**MAP2K5 – Dual specificity mitogen-activated protein kinase kinase 5, Homo sapiens [Q13163]**

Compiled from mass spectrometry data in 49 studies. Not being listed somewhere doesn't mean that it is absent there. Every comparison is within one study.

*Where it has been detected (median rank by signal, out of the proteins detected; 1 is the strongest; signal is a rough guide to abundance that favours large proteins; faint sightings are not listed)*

  soleus muscle | #1000 of 5800 (1 study)
  H9 embryonic stem cells | #2400 of 4600 (1 study)
  HCT116 cells | #4200 of 9000 (2 studies, 2100 to 6300)
  MCF-7 cells | #4100 of 7300 (2 studies, 2900 to 5200)
  pancreatic neuroendocrine neoplasm | #4300 of 7000 (1 study)
  Jurkat cells | #4600 of 8000 (2 studies, 3600 to 5600)
  GSC456 glioblastoma stem cells | #4400 of 7000 (1 study)
  D283 Med cells | #5200 of 9600 (1 study)
  HEK293 cells | #4500 of 7000 (3 studies, 2400 to 7600)
  HepG2 cells | #5100 of 8200 (2 studies, 5000 to 5200)
  LM2 cells | #4900 of 7400 (1 study)
  A549 cells | #5100 of 7900 (1 study)
  SK-N-BE(2) cells | #5100 of 7600 (1 study)
  Merkel cell carcinoma xenograft tumor (Homo sapiens with Mus musculus) | #6000 of 11000 (1 study)
  MV4-11 cells | #5400 of 8400 (2 studies, 4400 to 6400)
  urothelial cells (Homo sapiens with BK polyomavirus) | #5200 of 7500 (1 study)
  LNCaP cells | #5700 of 8800 (1 study)
  Flp-In T-REx 293 cells | #5600 of 8300 (1 study)
  HAP1 cells | #5700 of 8300 (2 studies, 4900 to 6600)
  SH-SY5Y cells | #6500 of 9400 (1 study)
  LS180 cells | #7200 of 11000 (1 study)

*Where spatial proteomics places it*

  actin cytoskeleton, cytosol | HEK293 cells
  cytosol, including cytoskeleton | MCF7 cells
  cytosol | HEK293 cells

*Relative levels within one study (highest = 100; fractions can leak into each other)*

  T47D cells 100, MDA-MB-157 cells 83, BT-20 cells 64, HCC1419 cells 63, down to HCC38 cells 46
  MDA-MB-453 cells 100, HCC1599 cells 98, HCC1937 cells 70, HCC2157 cells 69, down to BT-549 cells 44

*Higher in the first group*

  osteogenic induction for 14 days vs growth medium (day 0), mock control cells, in human ASC/TERT1 adipose-derived mesenchymal stem cells carrying an empty vector: 1.6-fold (n=3)
  cortical organoids (IDMA medium) vs undifferentiated iPSCs, in 10-week cortical organoids differentiated from human induced pluripotent stem cells vs human induced pluripotent stem cells (UCLiOO017-A-1 line): quantified only in IDMA organoid (n=3)
  ATP5F1B knockout vs wild type, in human HEK293 cells: 1.6-fold (n=3)
  10 mM FAC vs untreated, in human Huh7 hepatoma cells: 1.7-fold (n=4)
  day 1 vs day 0 of neuronal differentiation, in H9 human embryonic stem cells differentiating into induced neurons by NGN2 induction: 1.3-fold (n=2)
  day 2 vs day 0 of neuronal differentiation, in H9 human embryonic stem cells differentiating into induced neurons by NGN2 induction: 1.6-fold (n=2)
  day 4 vs day 0 of neuronal differentiation, in H9 human embryonic stem cells differentiating into induced neurons by NGN2 induction: 1.9-fold (n=2)
  day 6 vs day 0 of neuronal differentiation, in H9 human embryonic stem cells differentiating into induced neurons by NGN2 induction: 1.9-fold (n=2); this study has 3 more such comparisons
  day 14 of neuronal induction vs undifferentiated iPSCs, in human iPSC-derived cells carrying doxycycline-inducible NGN2, cultured feeder-free: quantified only in Day 14 neurons (n=3)
  long-term estrogen deprivation vs parental regular medium, in human MCF7 breast cancer cells: 1.7-fold (n=3)
  DOT1L inhibitor plus EZH2 inhibitor vs DMSO, in human OCI-Ly8 diffuse large B cell lymphoma cells: 1.7-fold (n=4)
  BCL2 inhibitor (72 h) vs DMSO, in human high-grade serous ovarian cancer cells: 6.7-fold (n=3)
  day 3 vs day 0 of neuronal induction, 2D culture, in human ReNcell neural stem cells differentiated into neurons: 1.5-fold (n=2)
  day 8 vs day 0 of neuronal induction, 2D culture, in human ReNcell neural stem cells differentiated into neurons: 1.8-fold (n=2)
  day 18 vs day 0 of neuronal induction, 2D culture, in human ReNcell neural stem cells differentiated into neurons: 1.5-fold (n=2)
  day 8 vs day 0 of neuronal induction, 3D culture, in human ReNcell neural stem cells differentiated into neurons: 1.6-fold (n=2)
  day 18 vs day 0 of neuronal induction, 3D culture, in human ReNcell neural stem cells differentiated into neurons: 1.6-fold (n=2)
  differentiation for 10 days vs undifferentiated, wild type, in human SH-SY5Y neuroblastoma cells: 1.6-fold (n=3)

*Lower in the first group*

  influenza A virus infection (18 h) vs mock, in human A549 cells: 1.6-fold (n=3)
  adrenocortical tumour vs normal adrenal tissue, in adrenal gland tissue from children: 2.3-fold (n=32)
  iPSC 201B7 vs parental dermal fibroblasts, in human induced pluripotent stem cells 201B7 vs human dermal fibroblasts HDF1388 in culture: 1.9-fold (n=3)
  sotorasib (3 days) vs DMSO, in human pancreatic ductal adenocarcinoma cells: 2-fold (n=3)
  10 µM TBBPA vs DMSO (8 days), in in vitro differentiated human SGBS adipocytes: 1.6-fold (n=4)
  TBXT-inhibiting DARPin D4 vs control DARPin E3_5, both with non-targeting sgRNA, in human UM-Chor1 chordoma cells expressing Cas9: 1.6-fold (n=3)
  TBXT-inhibiting DARPin D4 vs control DARPin E3_5, both with IGFBP3 knockout, in human UM-Chor1 chordoma cells expressing Cas9: 1.6-fold (n=3)

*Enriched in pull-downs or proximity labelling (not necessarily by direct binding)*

  p62 pull-down vs IgG control, untreated cells, in anti-p62 immunoprecipitates from human A549 cells vs IgG control immunoprecipitates from human A549 cells: quantified only in p62 IP untreated (n=4)
  probe XO44 (2 µM, 1 h) vs DMSO, in probe-labelled proteins enriched by NeutrAvidin pull-down from human Jurkat cells: 14-fold (n=3)

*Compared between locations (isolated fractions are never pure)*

  nucleus vs cytosol, resting cells, in Homo sapiens CD4+ T cells: 1.9-fold lower (n=3)
  membrane/organelle fraction vs cytosol, resting cells, in Homo sapiens CD4+ T cells: 2.9-fold lower (n=3)

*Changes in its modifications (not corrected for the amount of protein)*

  S137 phosphorylation (Q13163): 10% serum (10 min) vs untreated, in human BT-474 cells: 3.7-fold higher (n=4)
  S137 phosphorylation (Q13163): 10% serum (10 min) vs untreated, in human HepG2 cells: 5.4-fold higher (n=4)
  S142 phosphorylation (Q13163): 10% serum (10 min) vs untreated, in human BT-474 cells: 61-fold higher (n=4)
  S149 phosphorylation (Q13163): 30 min anti-IgM stimulation vs unstimulated, both with DMSO solvent, in human BL-2 Burkitt lymphoma cells: 2.9-fold higher (n=2)
  S311 phosphorylation (Q13163): 30 min anti-IgM stimulation vs unstimulated, both with DMSO solvent, in human BL-2 Burkitt lymphoma cells: 2.4-fold higher (n=2)
  S311 phosphorylation (Q13163): 10% serum (10 min) vs untreated, in human BT-474 cells: 2.4-fold higher (n=4)
  S311 phosphorylation (Q13163): 10% serum (10 min) vs untreated, in human DLD-1 cells: 3.3-fold higher (n=4)
  S311 phosphorylation (Q13163): 10% serum (10 min) vs untreated, in human HaCaT cells: 8.4-fold higher (n=4)
  S311 phosphorylation (Q13163): 10% serum (10 min) vs untreated, in human HepG2 cells: 3.4-fold higher (n=4)